Title: CTHT_0009650 – Dolichyl-diphosphooligosaccharide--protein glycosyltransferase subunit STT3, Chaetomium thermophilum [G0S0D7]

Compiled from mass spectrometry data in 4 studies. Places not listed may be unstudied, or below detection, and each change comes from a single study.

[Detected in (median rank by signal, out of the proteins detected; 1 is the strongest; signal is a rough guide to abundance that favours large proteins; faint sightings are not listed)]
cultured cells | rank 88 of 5000 (1 study)
mycelium | rank 920 of 3700 (1 study)

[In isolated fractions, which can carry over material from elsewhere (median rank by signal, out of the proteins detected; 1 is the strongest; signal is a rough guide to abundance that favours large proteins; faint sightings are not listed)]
cultured cells, high-molecular-weight SEC fractions | rank 290 of 3000 (1 study)

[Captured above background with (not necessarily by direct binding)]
IgG-Sepharose TAP pull-outs from mycelium of Chaetomium thermophilum | Naa15 pull-down vs untagged wild-type control | 2.2x (n=3)